## Whole-cell proteome of Escherichia coli K-12 BW25113, wild-type and antibiotic-resistant strains combined [1-275 of 2205]

Escherichia coli K-12 strain BW25113 and three derivatives, made resistant by repeated subculture in ampicillin (a β-lactam), kanamycin (an aminoglycoside) or polymyxin B (a membrane-targeting polypeptide), were analysed at the whole-cell protein level. This total proteome served as the background against which lysine acetylation was compared between strains. Here all four strains are combined to show which proteins dominate the E. coli cell.

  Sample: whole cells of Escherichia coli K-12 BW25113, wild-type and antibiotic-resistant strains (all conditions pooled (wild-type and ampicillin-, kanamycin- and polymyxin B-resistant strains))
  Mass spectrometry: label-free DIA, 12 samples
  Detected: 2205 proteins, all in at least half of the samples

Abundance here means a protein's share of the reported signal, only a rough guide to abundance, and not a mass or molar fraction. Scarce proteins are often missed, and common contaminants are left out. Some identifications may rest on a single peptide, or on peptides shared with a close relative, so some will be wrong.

1. tnaA, Tryptophanase	1.9%
2. grcA, Autonomous glycyl radical cofactor	1.7%
3. tufB/tufA, Elongation factor Tu 2	1.6%
4. ompA, Outer membrane protein A	1.4%
5. rpsR, Small ribosomal subunit protein bS18	1.3%
6. ompX, Outer membrane protein X	1.1%
7. rpsT, Small ribosomal subunit protein bS20	1.1%
8. rpsI, Small ribosomal subunit protein uS9	1.1%
9. rpsL, Small ribosomal subunit protein uS12	1%
10. rplR, Large ribosomal subunit protein uL18	1%
11. rplJ, Large ribosomal subunit protein uL10	1%
12. rpmH, Large ribosomal subunit protein bL34	0.97%
13. hupA, DNA-binding protein HU-alpha	0.96%
14. rplU, Large ribosomal subunit protein bL21	0.93%
15. rpsJ, Small ribosomal subunit protein uS10	0.9%
16. rplF, Large ribosomal subunit protein uL6	0.89%
17. rplK, Large ribosomal subunit protein uL11	0.87%
18. rplQ, Large ribosomal subunit protein bL17	0.87%
19. rplL, Large ribosomal subunit protein bL12	0.86%
20. rpsP, Small ribosomal subunit protein bS16	0.85%
21. rpsD, Small ribosomal subunit protein uS4	0.83%
22. rplI, Large ribosomal subunit protein bL9	0.83%
23. rpmA, Large ribosomal subunit protein bL27	0.77%
24. rpsF, Small ribosomal subunit protein bS6	0.76%
25. gapA, Glyceraldehyde-3-phosphate dehydrogenase A	0.75%
26. rpmB, Large ribosomal subunit protein bL28	0.72%
27. rpmG, Large ribosomal subunit protein bL33	0.72%
28. pflB, Formate acetyltransferase 1	0.7%
29. hupB, DNA-binding protein HU-beta	0.7%
30. rpmJ, Large ribosomal subunit protein bL36A	0.69%
31. acpP, Acyl carrier protein	0.66%
32. rplO, Large ribosomal subunit protein uL15	0.63%
33. eno, Enolase	0.62%
34. ompW, Outer membrane protein W	0.62%
35. rpsU, Small ribosomal subunit protein bS21	0.62%
36. hns, DNA-binding protein H-NS	0.62%
37. lpp, Major outer membrane lipoprotein Lpp	0.6%
38. rplB, Large ribosomal subunit protein uL2	0.57%
39. rplC, Large ribosomal subunit protein uL3	0.57%
40. rpsM, Small ribosomal subunit protein uS13	0.53%
41. rpsG, Small ribosomal subunit protein uS7	0.52%
42. rpsC, Small ribosomal subunit protein uS3	0.5%
43. rpsB, Small ribosomal subunit protein uS2	0.5%
44. rplA, Large ribosomal subunit protein uL1	0.49%
45. rplP, Large ribosomal subunit protein uL16	0.49%
46. rpsQ, Small ribosomal subunit protein uS17	0.49%
47. rpsH, Small ribosomal subunit protein uS8	0.48%
48. rpsE, Small ribosomal subunit protein uS5	0.48%
49. rpsN, Small ribosomal subunit protein uS14	0.47%
50. rpsS, Small ribosomal subunit protein uS19	0.47%
51. rpsO, Small ribosomal subunit protein uS15	0.46%
52. rplN, Large ribosomal subunit protein uL14	0.44%
53. rplT, Large ribosomal subunit protein bL20	0.43%
54. rplS, Large ribosomal subunit protein bL19	0.42%
55. pgk, Phosphoglycerate kinase	0.42%
56. gatY, D-tagatose-1,6-bisphosphate aldolase subunit GatY	0.41%
57. gatC, PTS system galactitol-specific EIIC component	0.41%
58. rpsK, Small ribosomal subunit protein uS11	0.41%
59. groEL, Chaperonin GroEL	0.41%
60. rplY, Large ribosomal subunit protein bL25	0.41%
61. rplD, Large ribosomal subunit protein uL4	0.41%
62. tig, Trigger factor	0.4%
63. gatZ, D-tagatose-1,6-bisphosphate aldolase subunit GatZ	0.39%
64. cydB, Cytochrome bd-I ubiquinol oxidase subunit 2	0.37%
65. fusA, Elongation factor G	0.37%
66. rpmD, Large ribosomal subunit protein uL30	0.36%
67. rplE, Large ribosomal subunit protein uL5	0.35%
68. rplV, Large ribosomal subunit protein uL22	0.34%
69. rpmF, Large ribosomal subunit protein bL32	0.33%
70. talB, Transaldolase B	0.33%
71. gcvH, Glycine cleavage system H protein	0.32%
72. tpx, Thiol peroxidase	0.3%
73. fabA, 3-hydroxydecanoyl-[acyl-carrier-protein] dehydratase	0.29%
74. rplX, Large ribosomal subunit protein uL24	0.28%
75. rplM, Large ribosomal subunit protein uL13	0.28%
76. tsf, Elongation factor Ts	0.28%
77. atpA, ATP synthase subunit alpha	0.27%
78. crr, PTS system glucose-specific EIIA component	0.27%
79. cspE, Cold shock-like protein CspE	0.26%
80. sodB, Superoxide dismutase [Fe]	0.26%
81. dnaK, Chaperone protein DnaK	0.26%
82. rpoA, DNA-directed RNA polymerase subunit alpha	0.26%
83. eda, KHG/KDPG aldolase	0.25%
84. glpK, Glycerol kinase	0.25%
85. adhE, Bifunctional aldehyde-alcohol dehydrogenase AdhE	0.25%
86. aceA, Isocitrate lyase	0.25%
87. aceE, Pyruvate dehydrogenase E1 component	0.25%
88. dps, DNA protection during starvation protein	0.25%
89. rpmE, Large ribosomal subunit protein bL31	0.24%
90. pykF, Pyruvate kinase I	0.24%
91. grpE, Protein GrpE	0.24%
92. yccU, Uncharacterized protein YccU	0.24%
93. aspA, Aspartate ammonia-lyase	0.24%
94. rpsA, Small ribosomal subunit protein bS1	0.24%
95. atpD, ATP synthase subunit beta	0.23%
96. fbaA, Fructose-bisphosphate aldolase class 2	0.22%
97. fabI, Enoyl-[acyl-carrier-protein] reductase [NADH] FabI	0.22%
98. cydA, Cytochrome bd-I ubiquinol oxidase subunit 1	0.21%
99. fabB, 3-oxoacyl-[acyl-carrier-protein] synthase 1	0.21%
100. pfkA, ATP-dependent 6-phosphofructokinase isozyme 1	0.21%
101. skp, Chaperone protein Skp	0.2%
102. aceF, Dihydrolipoyllysine-residue acetyltransferase component of pyruvate dehydrogenase complex	0.2%
103. tpiA, Triosephosphate isomerase	0.2%
104. cspA, Cold shock protein CspA	0.2%
105. groES, Co-chaperonin GroES	0.2%
106. adk, Adenylate kinase	0.19%
107. yfcZ, UPF0381 protein YfcZ	0.19%
108. lysS, Lysine--tRNA ligase	0.19%
109. mdh, Malate dehydrogenase	0.19%
110. fabZ, 3-hydroxyacyl-[acyl-carrier-protein] dehydratase FabZ	0.19%
111. ahpC, Alkyl hydroperoxide reductase C	0.18%
112. ppa, Inorganic pyrophosphatase	0.18%
113. gatB, PTS system galactitol-specific EIIB component	0.18%
114. gatA, PTS system galactitol-specific EIIA component	0.18%
115. ridA, 2-iminobutanoate/2-iminopropanoate deaminase	0.18%
116. fis, DNA-binding protein Fis	0.17%
117. yajC, Sec translocon accessory complex subunit YajC	0.17%
118. gatD, Galactitol 1-phosphate 5-dehydrogenase	0.17%
119. lpdA, Dihydrolipoyl dehydrogenase	0.17%
120. lysU, Lysine--tRNA ligase, heat inducible	0.16%
121. cspC, Cold shock-like protein CspC	0.16%
122. rbsB, Ribose import binding protein RbsB	0.16%
123. secB, Protein-export protein SecB	0.16%
124. rpmC, Large ribosomal subunit protein uL29	0.15%
125. gnd, 6-phosphogluconate dehydrogenase, decarboxylating	0.15%
126. frdB, Fumarate reductase iron-sulfur subunit	0.15%
127. udp, Uridine phosphorylase	0.15%
128. pykA, Pyruvate kinase II	0.15%
129. ansB, L-asparaginase 2	0.15%
130. dcuA, C4-dicarboxylate transporter DcuA	0.14%
131. fabG, 3-oxoacyl-[acyl-carrier-protein] reductase FabG	0.14%
132. fklB, FKBP-type 22 kDa peptidyl-prolyl cis-trans isomerase	0.14%
133. pta, Phosphate acetyltransferase	0.14%
134. pal, Peptidoglycan-associated lipoprotein	0.14%
135. serS, Serine--tRNA ligase	0.14%
136. icd, Isocitrate dehydrogenase [NADP]	0.13%
137. slyB, Outer membrane lipoprotein SlyB	0.13%
138. frdC, Fumarate reductase subunit C	0.13%
139. cadA, Inducible lysine decarboxylase	0.13%
140. tdcE, PFL-like enzyme TdcE	0.13%
141. deoD, Purine nucleoside phosphorylase DeoD-type	0.13%
142. glyA, Serine hydroxymethyltransferase	0.13%
143. gltA, Citrate synthase	0.13%
144. tktA, Transketolase 1	0.13%
145. yebC, Probable transcriptional regulatory protein YebC	0.13%
146. rpoC, DNA-directed RNA polymerase subunit beta'	0.13%
147. wrbA, NAD(P)H dehydrogenase (quinone)	0.13%
148. yqjD, Uncharacterized protein YqjD	0.12%
149. glpT, Glycerol-3-phosphate transporter	0.12%
150. nfsA, Oxygen-insensitive NADPH nitroreductase	0.12%
151. infC, Translation initiation factor IF-3	0.12%
152. oppA, Periplasmic oligopeptide-binding protein OppA	0.12%
153. nfsB, Oxygen-insensitive NAD(P)H nitroreductase	0.12%
154. csrA, Carbon storage regulator	0.11%
155. asnS, Asparagine--tRNA ligase	0.11%
156. rpoB, DNA-directed RNA polymerase subunit beta	0.11%
157. ydfZ, Putative selenoprotein YdfZ	0.11%
158. tdcB, L-threonine dehydratase catabolic TdcB	0.11%
159. dapD, 2,3,4,5-tetrahydropyridine-2,6-dicarboxylate N-succinyltransferase	0.11%
160. pyrG, CTP synthase	0.11%
161. recA, Protein RecA	0.11%
162. ftnA, Bacterial non-heme ferritin	0.11%
163. trxA, Thioredoxin 1	0.11%
164. ihfA, Integration host factor subunit alpha	0.11%
165. atpF, ATP synthase subunit b	0.11%
166. sra, Stationary-phase-induced ribosome-associated protein	0.11%
167. ackA, Acetate kinase	0.11%
168. ptsI, Phosphoenolpyruvate-protein phosphotransferase	0.11%
169. gcvT, Aminomethyltransferase	0.11%
170. pepD, Cytosol non-specific dipeptidase	0.11%
171. pnp, Polyribonucleotide nucleotidyltransferase	0.1%
172. crp, DNA-binding transcriptional dual regulator CRP	0.1%
173. pheT, Phenylalanine--tRNA ligase beta subunit	0.1%
174. htpG, Chaperone protein HtpG	0.1%
175. katG, Catalase-peroxidase	0.1%
176. tabA, Toxin-antitoxin biofilm protein TabA	0.1%
177. ihfB, Integration host factor subunit beta	0.1%
178. yiaD, Probable lipoprotein YiaD	0.1%
179. rraA, Regulator of ribonuclease activity A	0.099%
180. purA, Adenylosuccinate synthetase	0.098%
181. malE, Maltose/maltodextrin-binding periplasmic protein	0.097%
182. pckA, Phosphoenolpyruvate carboxykinase (ATP)	0.096%
183. treB, PTS system trehalose-specific EIIBC component	0.096%
184. pgi, Glucose-6-phosphate isomerase	0.096%
185. glyQ, Glycine--tRNA ligase alpha subunit	0.095%
186. gpmA, 2,3-bisphosphoglycerate-dependent phosphoglycerate mutase	0.095%
187. lamB, Maltoporin	0.094%
188. rihA, Pyrimidine-specific ribonucleoside hydrolase RihA	0.093%
189. ribE, 6,7-dimethyl-8-ribityllumazine synthase	0.093%
190. aspC, Aspartate aminotransferase	0.093%
191. zapG, Z-ring associated protein G	0.093%
192. clpB, Chaperone protein ClpB	0.092%
193. arcA, Aerobic respiration control protein ArcA	0.092%
194. ydgH, Protein YdgH	0.092%
195. atpG, ATP synthase gamma chain	0.092%
196. prfB, Peptide chain release factor RF2	0.092%
197. tmaR, Pole-localizer protein TmaR	0.091%
198. sucB, Dihydrolipoyllysine-residue succinyltransferase component of 2-oxoglutarate dehydrogenase complex	0.091%
199. nusA, Transcription termination/antitermination protein NusA	0.091%
200. pheS, Phenylalanine--tRNA ligase alpha subunit	0.091%
201. gpmI, 2,3-bisphosphoglycerate-independent phosphoglycerate mutase	0.091%
202. tsx, Nucleoside-specific channel-forming protein Tsx	0.09%
203. mreB, Cell shape-determining protein MreB	0.09%
204. accD, Acetyl-coenzyme A carboxylase carboxyl transferase subunit beta	0.089%
205. aceB, Malate synthase A	0.089%
206. ptsG, PTS system glucose-specific EIICB component	0.089%
207. manX, PTS system mannose-specific EIIAB component	0.088%
208. clpP, ATP-dependent Clp protease proteolytic subunit	0.088%
209. dksA, RNA polymerase-binding transcription factor DksA	0.088%
210. frdA, Fumarate reductase flavoprotein subunit	0.087%
211. efp, Elongation factor P	0.087%
212. sspA, Stringent starvation protein A	0.087%
213. prs, Ribose-phosphate pyrophosphokinase	0.086%
214. ygiN, Probable quinol monooxygenase YgiN	0.086%
215. lrp, Leucine-responsive regulatory protein	0.086%
216. tdcF, Putative reactive intermediate deaminase TdcF	0.086%
217. fliC, Flagellin	0.085%
218. manZ, PTS system mannose-specific EIID component	0.084%
219. gpt, Xanthine-guanine phosphoribosyltransferase	0.084%
220. dmsC/ynfH, Anaerobic dimethyl sulfoxide reductase chain C	0.084%
221. kdsA, 2-dehydro-3-deoxyphosphooctonate aldolase	0.084%
222. gmhA, Phosphoheptose isomerase	0.084%
223. prpD, 2-methylcitrate dehydratase	0.083%
224. rpiA, Ribose-5-phosphate isomerase A	0.083%
225. ydfG, NADP-dependent 3-hydroxy acid dehydrogenase YdfG	0.082%
226. deoB, Phosphopentomutase	0.082%
227. hslU, ATP-dependent protease ATPase subunit HslU	0.082%
228. rho, Transcription termination factor Rho	0.081%
229. hemB, Delta-aminolevulinic acid dehydratase	0.081%
230. cysK, Cysteine synthase A	0.081%
231. hldD, ADP-L-glycero-D-manno-heptose-6-epimerase	0.081%
232. gntK, Thermoresistant gluconokinase	0.08%
233. ssb, Single-stranded DNA-binding protein	0.079%
234. slyD, FKBP-type peptidyl-prolyl cis-trans isomerase SlyD	0.079%
235. zwf, Glucose-6-phosphate 1-dehydrogenase	0.078%
236. acnB, Aconitate hydratase B	0.078%
237. yajG, Uncharacterized lipoprotein YajG	0.078%
238. yhbY, RNA-binding protein YhbY	0.078%
239. secG, Protein-export membrane protein SecG	0.078%
240. treC, Trehalose-6-phosphate hydrolase	0.077%
241. accA, Acetyl-coenzyme A carboxylase carboxyl transferase subunit alpha	0.076%
242. sucC, Succinate--CoA ligase [ADP-forming] subunit beta	0.076%
243. proS, Proline--tRNA ligase	0.075%
244. upp, Uracil phosphoribosyltransferase	0.075%
245. atpH, ATP synthase subunit delta	0.075%
246. fkpA, FKBP-type peptidyl-prolyl cis-trans isomerase FkpA	0.075%
247. yajQ, Nucleotide-binding protein YajQ	0.075%
248. ileS, Isoleucine--tRNA ligase	0.073%
249. elaB, Protein ElaB	0.073%
250. yiaF, Uncharacterized protein YiaF	0.072%
251. focA, Formate channel FocA	0.072%
252. aldA, Lactaldehyde dehydrogenase	0.071%
253. ucpA, Oxidoreductase UcpA	0.071%
254. tolC, Outer membrane protein TolC	0.07%
255. iscS, Cysteine desulfurase IscS	0.07%
256. glyS, Glycine--tRNA ligase beta subunit	0.07%
257. ftsZ, Cell division protein FtsZ	0.069%
258. mtnN, 5'-methylthioadenosine/S-adenosylhomocysteine nucleosidase	0.069%
259. maoP, Macrodomain Ori protein	0.069%
260. nuoJ, NADH-quinone oxidoreductase subunit J	0.069%
261. nuoA, NADH-quinone oxidoreductase subunit A	0.068%
262. thrS, Threonine--tRNA ligase	0.068%
263. bamD, Outer membrane protein assembly factor BamD	0.067%
264. rcsB, Transcriptional regulatory protein RcsB	0.066%
265. P32132, GTP-binding protein TypA/BipA	0.066%
266. yaeH, UPF0325 protein YaeH	0.066%
267. yfbU, UPF0304 protein YfbU	0.065%
268. deoC, Deoxyribose-phosphate aldolase	0.065%
269. guaA, GMP synthase [glutamine-hydrolyzing]	0.064%
270. sucD, Succinate--CoA ligase [ADP-forming] subunit alpha	0.064%
271. ribC, Riboflavin synthase	0.064%
272. argB, Acetylglutamate kinase	0.064%
273. asd, Aspartate-semialdehyde dehydrogenase	0.064%
274. ygaM, Uncharacterized protein YgaM	0.064%
275. raiA, Ribosome-associated inhibitor A	0.064%

Ribosomal proteins of both subunits make up much of the top of the list, together with elongation factor Tu, the nucleoid proteins HU and H-NS, and the outer membrane proteins OmpA, OmpX, OmpW and Lpp, as expected for growing E. coli. Tryptophanase and the glycyl radical cofactor GrcA, together with pyruvate formate-lyase (PflB), rank very high. These three are typically abundant in cells entering stationary phase or growing with limited oxygen.